== Myosin-binding protein C, slow-type (MYBPC1) in Sus scrofa ==

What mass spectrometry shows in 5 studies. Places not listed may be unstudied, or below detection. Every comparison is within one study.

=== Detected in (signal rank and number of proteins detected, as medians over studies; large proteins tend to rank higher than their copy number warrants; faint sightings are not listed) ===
- longissimus dorsi muscle  no. 21 of 5100 (1 study)
- skeletal muscle  no. 32 of 1900 (2 studies, 31 to 33)
- fermented sausage (Sus scrofa with Lactococcus lactis)  no. 120 of 1900 (1 study)
- vocal fold  no. 490 of 1600 (1 study)

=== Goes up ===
- 6 months vs 0 months old, large-body Lijiang pigs [longissimus dorsi muscle of large-body Lijiang pigs]: 1.8x (n=3)

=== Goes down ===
- Duchenne muscular dystrophy model (DMD exon 52 deletion) vs wild type [skeletal muscle (tibialis cranialis) of 3.5-month-old pigs]: 2x (n=3)